**Protein lin-37 homolog (LIN37), Homo sapiens [Q96GY3]**

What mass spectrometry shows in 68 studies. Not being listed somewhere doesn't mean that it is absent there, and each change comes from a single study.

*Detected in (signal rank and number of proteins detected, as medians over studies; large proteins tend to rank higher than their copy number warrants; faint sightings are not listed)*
* soleus muscle [#1300 of 5800 (1 study)]
* germinal vesicle oocytes [#1500 of 6000 (1 study)]
* mesenchymal stem cells [#3500 of 6300 (1 study)]
* pancreatic cancer cells [#4000 of 7000 (2 studies, 3400 to 4700)]
* SEM cells [#4400 of 8100 (1 study)]
* SW480 cells [#4500 of 8500 (3 studies, 2800 to 5800)]
* HEK293T cells [#4300 of 7800 (4 studies, 3000 to 6100)]
* HT-29 cells [#4100 of 6800 (1 study)]
* THP-1 cells [#4000 of 6000 (1 study)]
* A549 cells [#4400 of 6400 (1 study)]
* SUM159PT cells [#4700 of 7200 (1 study)]
* NCI-H929 cells [#5100 of 8500 (1 study)]
* RC-K8 cells [#4900 of 7800 (1 study)]
* A549 cells (Homo sapiens with Simian adenovirus Y25 with Severe acute respiratory syndrome coronavirus 2) [#4400 of 6400 (1 study)]
* mobilized peripheral blood CD34+ cells [#5100 of 8300 (1 study)]
* HMC3 cells [#5100 of 8100 (2 studies, 4500 to 5600)]
* RKO cells [#4800 of 7000 (1 study)]
* HEK293 cells [#5000 of 7700 (3 studies, 4900 to 5900)]
* PSN1 cells [#5500 of 8900 (1 study)]
* D283 Med cells [#5800 of 9600 (1 study)]
* LM2 cells [#5200 of 7400 (1 study)]
* T-ALL cells [#5200 of 7500 (1 study)]
* T-REx-293 cells [#5700 of 8900 (1 study)]
* MM.1S cells [#5600 of 8300 (1 study)]
* JJN-3 cells [#5600 of 8400 (1 study)]
* OCI-Ly1 cells [#5400 of 7900 (1 study)]
* NALM-6 cells [#5600 of 8100 (1 study)]
* prostate cancer cells [#6300 of 9600 (1 study)]
* SH-SY5Y cells [#6300 of 9400 (2 studies, 6000 to 6500)]
* iPSC-derived macrophages [#6300 of 9100 (1 study)]
* SK-MEL-28 cells [#7500 of 11000 (1 study)]

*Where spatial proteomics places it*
* nucleus [NCI-H1568 cells, NCI-H1975 cells, NCI-H2009 cells, NCI-H727 cells, HEK293 cells]
* nucleosol [HCC827 cells, MCF7 cells, NCI-H322 cells]

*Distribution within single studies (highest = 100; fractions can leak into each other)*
* haematopoietic and lymphoid cancer cell lines 100, autonomic ganglia cancer cell lines 72, bone cancer cell lines 71, breast cancer cell lines 68, down to pleura cancer cell lines 26
* fractions of neural stem cells: nucleus 100, whole 37, cytosol 22

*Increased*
* Torin vs DMSO — cultured human cells (FamC set) — 1.3-fold (n=4)
* embryoid body differentiation vs undifferentiated stem cells — embryoid bodies differentiated from human H9 embryonic stem cells vs human H9 embryonic stem cells — 1.4-fold (n=3)
* embryoid body differentiation vs undifferentiated stem cells — embryoid bodies differentiated from human HS980 embryonic stem cells vs human HS980 embryonic stem cells — 1.5-fold (n=3)
* chronic heat stress 39 °C for 1 day vs 37 °C, wild type — human HEK293T cells — 2-fold (n=3)
* abasic-modified miR-34a vs negative control siRNA — human HEK293T cells — 1.3-fold (n=5)
* day 2 vs day 0 of neuronal differentiation — H9 human embryonic stem cells differentiating into induced neurons by NGN2 induction — 1.4-fold (n=2)
* day 4 vs day 0 of neuronal differentiation — H9 human embryonic stem cells differentiating into induced neurons by NGN2 induction — 1.3-fold (n=2)
* day 6 vs day 0 of neuronal differentiation — H9 human embryonic stem cells differentiating into induced neurons by NGN2 induction — 1.4-fold (n=2)
* day 8 vs day 0 of neuronal differentiation — H9 human embryonic stem cells differentiating into induced neurons by NGN2 induction — 1.4-fold (n=2); this study has 2 more such comparisons
* iPSC 201B7 vs parental dermal fibroblasts — human induced pluripotent stem cells 201B7 vs human dermal fibroblasts HDF1388 in culture — 1.7-fold (n=3)
* large cell neuroendocrine carcinoma vs adenocarcinoma — early-stage non-small cell lung cancer tumours — 1.4-fold (n=10)
* DOT1L inhibitor plus EZH2 inhibitor vs DMSO — human OCI-Ly8 diffuse large B cell lymphoma cells — 1.5-fold (n=4)

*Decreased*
* 6 Gy irradiation (48 h) vs untreated, in PBRM1 knockout cells — human 1BR3-hTERT immortalized fibroblasts — 1.8-fold (n=2)
* riboflavin-deficient vs 1 µM riboflavin medium, 144 h — human A375 melanoma cells — 1.6-fold (n=5)
* influenza A virus infection (18 h) vs mock — human A549 cells — 2.9-fold (n=3)
* 20 µM E2 vs untreated — human BT474 breast cancer cells — 2.4-fold (n=4)
* day 13 of differentiation vs day 0 iPSCs — human Ff-I01 iPSCs differentiated into hepatocyte-like cells in 2D culture — 1.7-fold (n=3)
* day 17 of differentiation vs day 0 iPSCs — human Ff-I01 iPSCs differentiated into hepatocyte-like cells in 2D culture — 3-fold (n=2)
* day 21 of differentiation vs day 0 iPSCs — human Ff-I01 iPSCs differentiated into hepatocyte-like cells in 2D culture — 2.7-fold (n=3)
* compound T (48 h) vs DMSO — human NCI-H660 cells — 1.8-fold (n=3)
* RMC-7977 (168 h) vs DMSO — human PANC-1 pancreatic cancer cells — 2.4-fold (n=3)
* FT671 vs DMSO, undifferentiated — human SH-SY5Y neuroblastoma cells — 1.8-fold (n=3)
* PMA-differentiated M0 macrophages vs undifferentiated THP-1 monocytes — PMA-differentiated human THP-1 macrophages vs human THP-1 cells — 1.9-fold (n=3)
* H2O2 (60 min) vs untreated — chromatin fraction of human U2OS cells — 1.7-fold (n=4)

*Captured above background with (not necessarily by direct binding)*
* PLK1-3HA pull-down vs control pull-down — anti-HA pull-downs from human cultured cells arrested in mitosis with nocodazole and treated with BI-2536 — quantified only in PLK1-3HA (n=6)
* BirA*-FTO pull-down vs NLS-BirA* — streptavidin BioID pull-downs from human HEK293 T-REx Flp-In cells — quantified only in FTO bait (n=4)
* anti-IGF2BP3 pull-down vs control IgG, DMSO vehicle — anti-IGF2BP3 or control IgG immunoprecipitates from human HCT116 cells — quantified only in IGF2BP3 DMSO (n=3)
* anti-IGF2BP3 pull-down vs control IgG, tunicamycin — anti-IGF2BP3 or control IgG immunoprecipitates from human HCT116 cells — quantified only in IGF2BP3 tunicamycin (n=3)
* anti-IGF2BP3 pull-down with RNase wash vs control IgG, DMSO vehicle — anti-IGF2BP3 or control IgG immunoprecipitates from human HCT116 cells — quantified only in IGF2BP3 DMSO RNase (n=3)
* N-terminal BirA-PAX3-FOXO1 proximity labelling vs BirA alone — streptavidin pull-downs of biotinylated proteins from human HEK293T cells — quantified only in N-BirA PAX3-FOXO1 (n=4)
* C/EBPα p42-BirA vs BirA alone — neutravidin pull-downs of biotinylated proteins from human NB4 cells expressing BirA ligase — 3.2-fold (n=8)

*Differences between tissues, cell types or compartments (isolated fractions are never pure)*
* nucleus vs whole cell input — human neural stem cells — 2.5-fold higher (n=4)
* nucleus vs cytosol — human neural stem cells — 4.1-fold higher (n=4)

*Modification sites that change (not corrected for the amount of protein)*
* S135 phosphorylation (Q96GY3): CT45 siRNA vs control siRNA, carboplatin — human 59M ovarian cancer cells — 2.7-fold higher (n=4)
* S135 phosphorylation (Q96GY3): MRTX1257 (24 h) vs DMSO — human MIA PaCa-2 pancreatic cancer cells — 1.4-fold higher (n=4)
* S135 phosphorylation (Q96GY3): 2 µM rosiglitazone vs solvent control — differentiated human SGBS adipocytes at day 12 — 1.7-fold lower (n=4)
* S135 phosphorylation (Q96GY3): LB-100 (4 µM, 12 h) vs untreated — human SW-480 colorectal adenocarcinoma cells — 1.6-fold lower (n=4)
* S137 phosphorylation (Q96GY3): CT45 siRNA vs control siRNA, carboplatin — human 59M ovarian cancer cells — 2.7-fold higher (n=4)
* S137 phosphorylation (Q96GY3): LB-100 (4 µM, 12 h) vs untreated — human SW-480 colorectal adenocarcinoma cells — 3.1-fold lower (n=4)
* S138 phosphorylation (Q96GY3): 10% serum (10 min) vs untreated — human DLD-1 cells — 1.5-fold lower (n=4)
* S138 phosphorylation (Q96GY3): 10% serum (10 min) vs untreated — human ML-1 cells — 2.5-fold lower (n=4)